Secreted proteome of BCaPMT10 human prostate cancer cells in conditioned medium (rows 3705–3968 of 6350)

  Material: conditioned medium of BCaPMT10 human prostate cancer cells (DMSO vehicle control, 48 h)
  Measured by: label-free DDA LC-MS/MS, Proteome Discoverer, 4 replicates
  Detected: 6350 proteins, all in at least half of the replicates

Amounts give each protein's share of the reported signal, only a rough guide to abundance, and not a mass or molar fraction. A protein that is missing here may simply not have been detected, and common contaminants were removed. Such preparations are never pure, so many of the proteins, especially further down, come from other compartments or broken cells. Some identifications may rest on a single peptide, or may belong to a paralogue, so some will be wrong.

3705. Thiosulfate:glutathione sulfurtransferase (TSTD1) — 7.8 ppm, known location: cytoplasm and perinuclear region
3706. Acyl-coenzyme A thioesterase 2, mitochondrial (ACOT2) — 7.8 ppm, known location: mitochondrion
3707. Multiple coagulation factor deficiency protein 2 (MCFD2) — 7.8 ppm, known location: endoplasmic reticulum and Golgi
3708. Sodium-dependent neutral amino acid transporter B(0)AT2 (SLC6A15) — 7.8 ppm, known location: membrane
3709. E3 ubiquitin-protein ligase pellino homolog 3 (PELI3) — 7.8 ppm
3710. Proline-rich protein 12 (PRR12) — 7.8 ppm, known location: nucleus and postsynaptic density
3711. Tumor necrosis factor receptor superfamily member 19L (RELT) — 7.8 ppm, known location: cell membrane and cytoplasm
3712. Eukaryotic peptide chain release factor GTP-binding subunit ERF3B (GSPT2) — 7.8 ppm, known location: cytoplasm
3713. Protein phosphatase inhibitor 2 family member B (PPP1R2B) — 7.7 ppm
3714. Telomere-associated protein RIF1 (RIF1) — 7.7 ppm, known location: nucleus and chromosome
3715. Lariat debranching enzyme (DBR1) — 7.7 ppm, known location: nucleus
3716. Zinc finger protein 608 (ZNF608) — 7.7 ppm
3717. Nucleoporin Nup37 (NUP37) — 7.7 ppm, known location: chromosome and centromere
3718. Condensin-2 complex subunit G2 (NCAPG2) — 7.7 ppm, known location: nucleus
3719. Ankyrin repeat domain-containing protein 35 (ANKRD35) — 7.7 ppm
3720. Large ribosomal subunit protein uL18m (MRPL18) — 7.7 ppm, known location: mitochondrion
3721. Rabankyrin-5 (ANKFY1) — 7.7 ppm, known location: cytoplasm and endosome membrane
3722. Zinc transporter SLC39A7 (SLC39A7) — 7.7 ppm, known location: endoplasmic reticulum and Golgi
3723. Chaperone Ric-8A (RIC8A) — 7.7 ppm, known location: cytoplasm and cell cortex
3724. ER lumen protein-retaining receptor 2 (KDELR2) — 7.7 ppm, known location: endoplasmic reticulum and Golgi
3725. Alpha-N-acetylgalactosaminidase (NAGA) — 7.7 ppm, known location: lysosome
3726. Leucine zipper putative tumor suppressor 1 (LZTS1) — 7.7 ppm, known location: cytoplasm and cell membrane
3727. Polypeptide N-acetylgalactosaminyltransferase 12 (GALNT12) — 7.6 ppm, known location: Golgi
3728. Ribonucleoprotein PTB-binding 1 (RAVER1) — 7.6 ppm, known location: nucleus and cytoplasm
3729. Glutathione peroxidase 7 (GPX7) — 7.6 ppm, known location: secreted
3730. Atlastin-2 (ATL2) — 7.6 ppm, known location: endoplasmic reticulum
3731. WD repeat-containing protein 72 (WDR72) — 7.6 ppm, known location: cytoplasmic vesicle
3732. Cytochrome c oxidase subunit 6A1, mitochondrial (COX6A1) — 7.6 ppm, known location: mitochondrion
3733. Golgin subfamily A member 4 (GOLGA4) — 7.6 ppm, known location: cytoplasm and Golgi
3734. Large ribosomal subunit protein mL51 (MRPL51) — 7.6 ppm, known location: mitochondrion
3735. NADH dehydrogenase [ubiquinone] 1 beta subcomplex subunit 7 (NDUFB7) — 7.6 ppm, known location: mitochondrion
3736. Ferry endosomal RAB5 effector complex subunit 3 (FERRY3) — 7.6 ppm, known location: cytoplasm and early endosome
3737. N-alpha-acetyltransferase 16, NatA auxiliary subunit (NAA16) — 7.5 ppm
3738. Ubiquinone biosynthesis protein COQ9, mitochondrial (COQ9) — 7.5 ppm, known location: mitochondrion
3739. Core-binding factor subunit beta (CBFB) — 7.5 ppm, known location: nucleus
3740. Glutathione S-transferase LANCL1 (LANCL1) — 7.5 ppm, known location: cytoplasm and cell membrane
3741. ADP-ribosylation factor-like protein 1 (ARL1) — 7.5 ppm, known location: Golgi and membrane
3742. Endoribonuclease Dicer (DICER1) — 7.5 ppm, known location: cytoplasm and perinuclear region
3743. TBC1 domain family member 2A (TBC1D2) — 7.5 ppm, known location: cytoplasm and cytoplasmic vesicle
3744. Ras-related protein Rab-2B (RAB2B) — 7.5 ppm, known location: cell membrane and endoplasmic reticulum
3745. Plexin-A3 (PLXNA3) — 7.5 ppm, known location: cell membrane
3746. Clusterin-associated protein 1 (CLUAP1) — 7.5 ppm, known location: cell projection and cilium
3747. High affinity copper uptake protein 1 (SLC31A1) — 7.5 ppm, known location: cell membrane and early endosome membrane
3748. RNA-binding protein PNO1 (PNO1) — 7.5 ppm, known location: nucleus and nucleolus
3749. Dynein regulatory complex subunit 7 (DRC7) — 7.5 ppm, known location: cell projection and cilium
3750. Autophagy-related protein 16-1 (ATG16L1) — 7.5 ppm, known location: cytoplasm and preautophagosomal structure membrane
3751. Protein kinase C iota type (PRKCI) — 7.5 ppm, known location: cytoplasm and membrane
3752. Cytoplasmic dynein 2 heavy chain 1 (DYNC2H1) — 7.4 ppm, known location: cytoplasm and cytoskeleton
3753. Death-associated protein-like 1 (DAPL1) — 7.4 ppm
3754. Arylsulfatase A (ARSA) — 7.4 ppm, known location: endoplasmic reticulum and lysosome
3755. Epsin-3 (EPN3) — 7.4 ppm, known location: cytoplasm and perinuclear region
3756. L-lactate dehydrogenase C chain (LDHC) — 7.4 ppm, known location: cytoplasm
3757. Isopentenyl-diphosphate Delta-isomerase 1 (IDI1) — 7.4 ppm, known location: peroxisome
3758. Complement C2 (C2) — 7.4 ppm, known location: secreted and cell surface
3759. Histone lysine demethylase PHF8 (PHF8) — 7.3 ppm, known location: nucleus and nucleolus
3760. Acyl-coenzyme A thioesterase 1 (ACOT1) — 7.3 ppm, known location: cytoplasm and cytosol
3761. Guanine nucleotide-binding protein G(olf) subunit alpha (GNAL) — 7.3 ppm, known location: cell membrane
3762. Angiopoietin-related protein 1 (ANGPTL1) — 7.3 ppm, known location: secreted
3763. Kelch-like protein 6 (KLHL6) — 7.3 ppm
3764. Centromere-associated protein E (CENPE) — 7.3 ppm, known location: chromosome and centromere
3765. Limb region 1 protein homolog (LMBR1) — 7.3 ppm, known location: membrane
3766. Coiled-coil domain-containing protein 90B, mitochondrial (CCDC90B) — 7.3 ppm, known location: mitochondrion
3767. Lipoprotein lipase (LPL) — 7.3 ppm, known location: cell membrane and secreted
3768. Polyglutamine-binding protein 1 (PQBP1) — 7.3 ppm, known location: nucleus and cytoplasmic granule
3769. YTH domain-containing family protein 2 (YTHDF2) — 7.3 ppm, known location: cytoplasm and cytosol
3770. DNA-directed RNA polymerase III subunit RPC4 (POLR3D) — 7.3 ppm, known location: nucleus
3771. Hyaluronan synthase 1 (HAS1) — 7.3 ppm, known location: membrane
3772. DnaJ homolog subfamily C member 17 (DNAJC17) — 7.3 ppm, known location: cytoplasm and nucleus
3773. Lysine-specific histone demethylase 1A (KDM1A) — 7.3 ppm, known location: nucleus and chromosome
3774. Alpha- and gamma-adaptin-binding protein p34 (AAGAB) — 7.3 ppm, known location: cytoplasm and cytosol
3775. Piwi-like protein 3 (PIWIL3) — 7.3 ppm, known location: cytoplasm
3776. Tapasin (TAPBP) — 7.3 ppm, known location: endoplasmic reticulum
3777. Exosome complex component RRP43 (EXOSC8) — 7.3 ppm, known location: cytoplasm and nucleus
3778. ATPase family AAA domain-containing protein 2B (ATAD2B) — 7.3 ppm, known location: nucleus
3779. Ribosomal biogenesis protein LAS1L (LAS1L) — 7.3 ppm, known location: nucleus and nucleolus
3780. Ras-associating and dilute domain-containing protein (RADIL) — 7.2 ppm
3781. Protein ECT2 (ECT2) — 7.2 ppm, known location: nucleus and cytoplasm
3782. Transcription elongation factor A protein 2 (TCEA2) — 7.2 ppm, known location: nucleus
3783. Sodium-dependent phosphate transporter 1 (SLC20A1) — 7.2 ppm, known location: cell membrane
3784. BRISC and BRCA1-A complex member 2 (BABAM2) — 7.2 ppm, known location: cytoplasm and nucleus
3785. AT-rich interactive domain-containing protein 5B (ARID5B) — 7.2 ppm, known location: nucleus
3786. Tripartite motif-containing protein 46 (TRIM46) — 7.2 ppm, known location: cell projection and axon
3787. Tumor necrosis factor receptor superfamily member 5 (CD40) — 7.2 ppm, known location: cell membrane and secreted
3788. PDZ and LIM domain protein 3 (PDLIM3) — 7.2 ppm, known location: cytoplasm and myofibril
3789. TOX high mobility group box family member 4 (TOX4) — 7.2 ppm, known location: nucleus and chromosome
3790. Ribulose-phosphate 3-epimerase-like protein 1 (RPEL1) — 7.2 ppm
3791. Testis-specific Y-encoded-like protein 1 (TSPYL1) — 7.2 ppm, known location: nucleus and nucleolus
3792. N(6)-adenosine-methyltransferase non-catalytic subunit METTL14 (METTL14) — 7.2 ppm, known location: nucleus
3793. Aldo-keto reductase family 1 member D1 (AKR1D1) — 7.2 ppm, known location: cytoplasm
3794. Glycerol-3-phosphate dehydrogenase [NAD(+)], cytoplasmic (GPD1) — 7.2 ppm, known location: cytoplasm
3795. Coiled-coil domain-containing protein 136 (CCDC136) — 7.1 ppm, known location: cytoplasmic vesicle and secretory vesicle
3796. Nucleolar protein 14 (NOP14) — 7.1 ppm, known location: nucleus and nucleolus
3797. DNA-directed RNA polymerase I subunit RPA1 (POLR1A) — 7.1 ppm, known location: nucleus and nucleolus
3798. Thiol S-methyltransferase TMT1B (TMT1B) — 7.1 ppm, known location: endoplasmic reticulum and lipid droplet
3799. Ras-related protein Rab-22A (RAB22A) — 7.1 ppm, known location: endosome membrane and cell membrane
3800. Zinc finger protein 618 (ZNF618) — 7.1 ppm, known location: nucleus and chromosome
3801. Partitioning defective 6 homolog gamma (PARD6G) — 7.1 ppm, known location: cytoplasm and cell membrane
3802. NLR family CARD domain-containing protein 3 (NLRC3) — 7.1 ppm, known location: cytoplasm
3803. Mitogen-activated protein kinase 14 (MAPK14) — 7.1 ppm, known location: cytoplasm and nucleus
3804. Centrosomal protein of 89 kDa (CEP89) — 7.1 ppm, known location: cytoplasm and cytosol
3805. Forkhead box protein L2 (FOXL2) — 7 ppm, known location: nucleus
3806. Sulfiredoxin-1 (SRXN1) — 7 ppm, known location: cytoplasm
3807. 5'-AMP-activated protein kinase catalytic subunit alpha-1 (PRKAA1) — 7 ppm, known location: cytoplasm and nucleus
3808. AP-3 complex subunit mu-2 (AP3M2) — 7 ppm, known location: Golgi and cytoplasmic vesicle membrane
3809. RNA polymerase II-associated protein 1 (RPAP1) — 7 ppm, known location: nucleus
3810. Mitochondrial import inner membrane translocase subunit Tim29 (TIMM29) — 7 ppm, known location: mitochondrion
3811. Protein canopy homolog 3 (CNPY3) — 7 ppm, known location: endoplasmic reticulum
3812. Myelin transcription factor 1 (MYT1) — 7 ppm, known location: nucleus
3813. Cullin-4A (CUL4A) — 7 ppm
3814. Leucine-rich repeat-containing protein 28 (LRRC28) — 7 ppm
3815. DnaJ homolog subfamily B member 12 (DNAJB12) — 7 ppm, known location: endoplasmic reticulum and nucleus
3816. Mucin-17 (MUC17) — 6.9 ppm, known location: cell membrane and secreted
3817. Retinal-specific phospholipid-transporting ATPase ABCA4 (ABCA4) — 6.9 ppm, known location: membrane and endoplasmic reticulum
3818. MAGUK p55 subfamily member 7 (MPP7) — 6.9 ppm, known location: membrane and lateral cell membrane
3819. Endosome/lysosome-associated apoptosis and autophagy regulator family member 2 (ELAPOR2) — 6.9 ppm, known location: cell membrane
3820. DNA polymerase delta subunit 4 (POLD4) — 6.9 ppm, known location: nucleus
3821. Isochorismatase domain-containing protein 1 (ISOC1) — 6.9 ppm
3822. Desmin (DES) — 6.9 ppm, known location: cytoplasm and myofibril
3823. Huntingtin-interacting protein K (HYPK) — 6.9 ppm, known location: nucleus and cytoplasm
3824. Saccharopine dehydrogenase-like oxidoreductase (SCCPDH) — 6.9 ppm
3825. Dimethyladenosine transferase (DIMT1) — 6.9 ppm, known location: nucleus and nucleoplasm
3826. Polymerase delta-interacting protein 3 (POLDIP3) — 6.9 ppm, known location: nucleus and cytoplasm
3827. Inositol 1,4,5-trisphosphate-gated calcium channel ITPR2 (ITPR2) — 6.9 ppm, known location: endoplasmic reticulum and cytoplasmic vesicle
3828. Transport and Golgi organization protein 2 homolog (TANGO2) — 6.9 ppm, known location: cytoplasm and mitochondrion
3829. AP-3 complex subunit delta-1 (AP3D1) — 6.9 ppm, known location: cytoplasm and Golgi
3830. Telomeric repeat-binding factor 2 (TERF2) — 6.9 ppm, known location: nucleus and chromosome
3831. Reticulon-3 (RTN3) — 6.9 ppm, known location: endoplasmic reticulum and Golgi
3832. Coiled-coil domain-containing protein 120 (CCDC120) — 6.9 ppm, known location: cytoplasm and cytoskeleton
3833. Tau-tubulin kinase 2 (TTBK2) — 6.9 ppm, known location: cell projection and cilium
3834. Histone-lysine N-methyltransferase, H3 lysine-36 specific (NSD1) — 6.9 ppm, known location: nucleus and chromosome
3835. Protein phosphatase PTC7 homolog (PPTC7) — 6.8 ppm, known location: mitochondrion
3836. Ribosome production factor 2 homolog (RPF2) — 6.8 ppm, known location: nucleus and nucleolus
3837. Claudin-4 (CLDN4) — 6.8 ppm, known location: cell junction and tight junction
3838. NADP-dependent malic enzyme, mitochondrial (ME3) — 6.8 ppm, known location: mitochondrion
3839. Stromal cell-derived factor 1 (CXCL12) — 6.8 ppm, known location: secreted
3840. Endoglin (ENG) — 6.8 ppm, known location: cell membrane
3841. Zinc finger protein 304 (ZNF304) — 6.8 ppm, known location: nucleus
3842. Kynurenine--oxoglutarate transaminase 3 (KYAT3) — 6.8 ppm
3843. Alpha-(1,6)-fucosyltransferase (FUT8) — 6.8 ppm, known location: Golgi
3844. Putative GTP-binding protein 6 (GTPBP6) — 6.8 ppm
3845. Coiled-coil domain-containing protein 146 (CCDC146) — 6.8 ppm, known location: cytoplasm and cytoskeleton
3846. Ubiquitin carboxyl-terminal hydrolase 19 (USP19) — 6.8 ppm, known location: endoplasmic reticulum
3847. Proton-coupled zinc antiporter SLC30A1 (SLC30A1) — 6.8 ppm, known location: cell membrane and basolateral cell membrane
3848. Cilia- and flagella-associated protein 99 (CFAP99) — 6.8 ppm, known location: cell projection and cilium
3849. Synaptonemal complex protein 1 (SYCP1) — 6.8 ppm, known location: nucleus and chromosome
3850. Ribosomal oxygenase 2 (RIOX2) — 6.8 ppm, known location: nucleus and nucleolus
3851. Acylphosphatase-1 (ACYP1) — 6.8 ppm
3852. Nuclear factor NF-kappa-B p105 subunit (NFKB1) — 6.8 ppm, known location: cytoplasm and nucleus
3853. Zinc finger protein 169 (ZNF169) — 6.8 ppm, known location: nucleus
3854. Oxysterol-binding protein-related protein 8 (OSBPL8) — 6.7 ppm, known location: endoplasmic reticulum and nucleus
3855. Dedicator of cytokinesis protein 5 (DOCK5) — 6.7 ppm, known location: cytoplasm and cell membrane
3856. Trafficking protein particle complex subunit 4 (TRAPPC4) — 6.7 ppm, known location: postsynaptic cell membrane and Golgi
3857. Polynucleotide 5'-hydroxyl-kinase NOL9 (NOL9) — 6.7 ppm, known location: nucleus and nucleolus
3858. FAD synthase (FLAD1) — 6.7 ppm, known location: mitochondrion and cytoplasm
3859. Cold-inducible RNA-binding protein (CIRBP) — 6.7 ppm, known location: nucleus and nucleoplasm
3860. Myeloid leukemia factor 2 (MLF2) — 6.7 ppm, known location: cytoplasm and nucleus
3861. Protein NEDD1 (NEDD1) — 6.7 ppm, known location: cytoplasm and cytoskeleton
3862. Netrin-G1 (NTNG1) — 6.7 ppm, known location: cell membrane
3863. Transmembrane protein 40 (TMEM40) — 6.7 ppm, known location: membrane
3864. Serine/threonine-protein kinase 10 (STK10) — 6.7 ppm, known location: cell membrane
3865. Complement factor H-related protein 3 (CFHR3) — 6.7 ppm, known location: secreted
3866. Ras and Rab interactor 1 (RIN1) — 6.7 ppm, known location: cytoplasm and membrane
3867. Autophagy-related protein 2 homolog A (ATG2A) — 6.7 ppm, known location: preautophagosomal structure membrane and lipid droplet
3868. Protocadherin beta-6 (PCDHB6) — 6.7 ppm, known location: cell membrane
3869. Histone-lysine N-methyltransferase NSD2 (NSD2) — 6.6 ppm, known location: nucleus and chromosome
3870. Serine/threonine-protein kinase ULK4 (ULK4) — 6.6 ppm
3871. Rab GTPase-activating protein 1 (RABGAP1) — 6.6 ppm, known location: cytoplasm and cytosol
3872. Conserved oligomeric Golgi complex subunit 5 (COG5) — 6.6 ppm, known location: cytoplasm and cytosol
3873. Protein PIMREG (PIMREG) — 6.6 ppm, known location: nucleus and nucleolus
3874. Volume-regulated anion channel subunit LRRC8D (LRRC8D) — 6.6 ppm, known location: cell membrane and endoplasmic reticulum
3875. Centrosomal protein of 290 kDa (CEP290) — 6.6 ppm, known location: cytoplasm and cytoskeleton
3876. Cell division cycle protein 27 homolog (CDC27) — 6.6 ppm, known location: nucleus and cytoplasm
3877. ARF GTPase-activating protein GIT1 (GIT1) — 6.6 ppm, known location: cytoplasm and synapse
3878. Protein odr-4 homolog (ODR4) — 6.6 ppm, known location: membrane
3879. Integrator complex subunit 1 (INTS1) — 6.6 ppm, known location: nucleus
3880. Transcription factor JunB (JUNB) — 6.6 ppm, known location: nucleus
3881. CD320 antigen (CD320) — 6.6 ppm, known location: cell membrane
3882. Exosome complex component RRP41 (EXOSC4) — 6.6 ppm, known location: cytoplasm and nucleus
3883. Serine/threonine-protein phosphatase 4 regulatory subunit 2 (PPP4R2) — 6.5 ppm, known location: cytoplasm and cytoskeleton
3884. Carbamoyl-phosphate synthase [ammonia], mitochondrial (CPS1) — 6.5 ppm, known location: mitochondrion and nucleus
3885. Pre-rRNA-processing protein TSR2 homolog (TSR2) — 6.5 ppm
3886. General transcription factor IIF subunit 1 (GTF2F1) — 6.5 ppm, known location: nucleus
3887. Exosome complex component RRP4 (EXOSC2) — 6.5 ppm, known location: cytoplasm and nucleus
3888. rRNA methyltransferase 1, mitochondrial (MRM1) — 6.5 ppm, known location: mitochondrion
3889. G-protein-signaling modulator 1 (GPSM1) — 6.5 ppm, known location: cytoplasm and cytosol
3890. Ester hydrolase C11orf54 (C11orf54) — 6.5 ppm, known location: nucleus and cytoplasm
3891. Gamma-tubulin complex component 5 (TUBGCP5) — 6.5 ppm, known location: cytoplasm and cytoskeleton
3892. Hippocalcin-like protein 1 (HPCAL1) — 6.5 ppm, known location: membrane
3893. CLIP-associating protein 2 (CLASP2) — 6.5 ppm, known location: cytoplasm and cytoskeleton
3894. Transmembrane protein 87A (TMEM87A) — 6.4 ppm, known location: cell membrane and Golgi
3895. Prostatic acid phosphatase (ACP3) — 6.4 ppm, known location: secreted and cell membrane
3896. Thioredoxin-related transmembrane protein 2 (TMX2) — 6.4 ppm, known location: endoplasmic reticulum and mitochondrion
3897. E3 ubiquitin-protein ligase MARCHF5 (MARCHF5) — 6.4 ppm, known location: mitochondrion and endoplasmic reticulum
3898. KN motif and ankyrin repeat domain-containing protein 1 (KANK1) — 6.4 ppm, known location: cytoplasm and cell cortex
3899. Uracil-DNA glycosylase (UNG) — 6.4 ppm, known location: mitochondrion and nucleus
3900. Endoplasmic reticulum lectin 1 (ERLEC1) — 6.4 ppm, known location: endoplasmic reticulum
3901. Zinc finger MYND domain-containing protein 11 (ZMYND11) — 6.4 ppm, known location: nucleus and chromosome
3902. Aspartyl aminopeptidase (DNPEP) — 6.4 ppm, known location: cytoplasm
3903. Pseudouridylate synthase TRUB1 (TRUB1) — 6.4 ppm, known location: nucleus and cytoplasm
3904. mRNA export factor GLE1 (GLE1) — 6.4 ppm, known location: nucleus and cytoplasm
3905. Probable E3 ubiquitin-protein ligase HERC4 (HERC4) — 6.4 ppm, known location: cytoplasm and cytosol
3906. 60S ribosome subunit biogenesis protein NIP7 homolog (NIP7) — 6.4 ppm, known location: nucleus and nucleolus
3907. Antigen peptide transporter 1 (TAP1) — 6.4 ppm, known location: endoplasmic reticulum
3908. Obscurin-like protein 1 (OBSL1) — 6.4 ppm, known location: cytoplasm and cytoskeleton
3909. Protein LSM14 homolog B (LSM14B) — 6.4 ppm, known location: cytoplasm and cytoplasmic ribonucleoprotein granule
3910. TBC1 domain family member 3G (TBC1D3G) — 6.3 ppm, known location: cell membrane
3911. Nicastrin (NCSTN) — 6.3 ppm, known location: membrane and cytoplasmic vesicle membrane
3912. Nuclear pore membrane glycoprotein 210-like (NUP210L) — 6.3 ppm, known location: nucleus
3913. CCR4-NOT transcription complex subunit 3 (CNOT3) — 6.3 ppm, known location: cytoplasm and nucleus
3914. 182 kDa tankyrase-1-binding protein (TNKS1BP1) — 6.3 ppm, known location: nucleus and cytoplasm
3915. Mediator of RNA polymerase II transcription subunit 22 (MED22) — 6.3 ppm, known location: nucleus
3916. Complement factor H-related protein 1 (CFHR1) — 6.3 ppm, known location: secreted
3917. Inhibitor of nuclear factor kappa-B kinase subunit epsilon (IKBKE) — 6.3 ppm, known location: cytoplasm and nucleus
3918. Peroxisome proliferator-activated receptor gamma (PPARG) — 6.3 ppm, known location: nucleus and cytoplasm
3919. GTP-binding protein Di-Ras3 (DIRAS3) — 6.2 ppm, known location: cell membrane
3920. Unconventional myosin-VI (MYO6) — 6.2 ppm, known location: Golgi and nucleus
3921. Ribosomal protein uL30-like (RPL7L1) — 6.2 ppm
3922. Constitutive coactivator of peroxisome proliferator-activated receptor gamma (FAM120B) — 6.2 ppm, known location: nucleus
3923. Centrobin (CNTROB) — 6.2 ppm, known location: cytoplasm and cytoskeleton
3924. Testican-3 (SPOCK3) — 6.2 ppm, known location: secreted and extracellular space
3925. U3 small nucleolar RNA-associated protein 25 homolog (UTP25) — 6.2 ppm, known location: nucleus and nucleolus
3926. Toll-like receptor 9 (TLR9) — 6.2 ppm, known location: endoplasmic reticulum and early endosome membrane
3927. Liver carboxylesterase 1 (CES1) — 6.2 ppm, known location: endoplasmic reticulum and cytoplasm
3928. U3 small nucleolar RNA-associated protein 6 homolog (UTP6) — 6.2 ppm, known location: nucleus and nucleolus
3929. Serine/threonine-protein kinase Chk1 (CHEK1) — 6.2 ppm, known location: nucleus and chromosome
3930. Anoctamin-9 (ANO9) — 6.2 ppm, known location: cell membrane and endoplasmic reticulum
3931. Lipid scramblase CLPTM1L (CLPTM1L) — 6.2 ppm, known location: endoplasmic reticulum
3932. Ubiquitin-associated and SH3 domain-containing protein A (UBASH3A) — 6.2 ppm, known location: cytoplasm and nucleus
3933. F-box/WD repeat-containing protein 9 (FBXW9) — 6.2 ppm
3934. Interleukin-6 receptor subunit beta (IL6ST) — 6.2 ppm, known location: cell membrane and secreted
3935. SCP2 sterol-binding domain-containing protein 1 (SCP2D1) — 6.2 ppm
3936. RNA polymerase-associated protein CTR9 homolog (CTR9) — 6.2 ppm, known location: nucleus
3937. Solute carrier family 12 member 2 (SLC12A2) — 6.1 ppm, known location: basolateral cell membrane
3938. Epoxide hydrolase 1 (EPHX1) — 6.1 ppm, known location: microsome membrane and endoplasmic reticulum
3939. Arginase-2, mitochondrial (ARG2) — 6.1 ppm, known location: mitochondrion
3940. Fidgetin-like protein 1 (FIGNL1) — 6.1 ppm, known location: nucleus and cytoplasm
3941. Sodium/hydrogen exchanger 1 (SLC9A1) — 6.1 ppm, known location: cell membrane and basolateral cell membrane
3942. Serine/threonine-protein kinase PLK4 (PLK4) — 6.1 ppm, known location: cytoplasm and cytoskeleton
3943. Serum response factor-binding protein 1 (SRFBP1) — 6.1 ppm, known location: cytoplasm and perinuclear region
3944. Serine/threonine-protein kinase PLK2 (PLK2) — 6.1 ppm, known location: cytoplasm and cytoskeleton
3945. Zinc finger protein 40 (HIVEP1) — 6.1 ppm, known location: nucleus and cytoplasm
3946. Ankyrin repeat and LEM domain-containing protein 1 (ANKLE1) — 6.1 ppm, known location: cytoplasm and nucleus
3947. Cohesin subunit SA-3 (STAG3) — 6.1 ppm, known location: nucleus and chromosome
3948. Serine/threonine-protein phosphatase 4 regulatory subunit 3A (PPP4R3A) — 6.1 ppm, known location: cytoplasm and cytoskeleton
3949. tRNA-queuosine alpha-mannosyltransferase (GTDC1) — 6.1 ppm, known location: cytoplasm and nucleus
3950. Rab9 effector protein with kelch motifs (RABEPK) — 6.1 ppm, known location: cytoplasm and endosome membrane
3951. Sorting nexin-8 (SNX8) — 6.1 ppm, known location: early endosome membrane
3952. DNA polymerase theta (POLQ) — 6.1 ppm, known location: nucleus and chromosome
3953. Chymase (CMA1) — 6.1 ppm, known location: secreted and cytoplasmic granule
3954. SWI/SNF-related matrix-associated actin-dependent regulator of chromatin subfamily D member 2 (SMARCD2) — 6.1 ppm, known location: nucleus
3955. Small ribosomal subunit protein mS25 (MRPS25) — 6.1 ppm, known location: mitochondrion
3956. Methyl-CpG-binding domain protein 2 (MBD2) — 6.1 ppm, known location: nucleus and chromosome
3957. Lysine-specific demethylase 2A (KDM2A) — 6.1 ppm, known location: nucleus and nucleoplasm
3958. TPR and ankyrin repeat-containing protein 1 (TRANK1) — 6 ppm
3959. AP-1 complex subunit sigma-1A (AP1S1) — 6 ppm, known location: Golgi and cytoplasmic vesicle membrane
3960. Proline-, glutamic acid- and leucine-rich protein 1 (PELP1) — 6 ppm, known location: nucleus and nucleolus
3961. Cytochrome P450 2D7 (CYP2D7) — 6 ppm, known location: membrane and cytoplasm
3962. Phospholipase A-2-activating protein (PLAA) — 6 ppm, known location: nucleus and cytoplasm
3963. Transcription termination factor 2 (TTF2) — 6 ppm, known location: cytoplasm and nucleus
3964. Negative elongation factor B (NELFB) — 6 ppm, known location: nucleus
3965. RNA-binding protein NOB1 (NOB1) — 6 ppm, known location: nucleus
3966. Tumor necrosis factor receptor superfamily member 10A (TNFRSF10A) — 6 ppm, known location: cell membrane and membrane raft
3967. Large ribosomal subunit protein mL40 (MRPL40) — 6 ppm, known location: mitochondrion
3968. RAC-alpha serine/threonine-protein kinase (AKT1) — 6 ppm, known location: cytoplasm and nucleus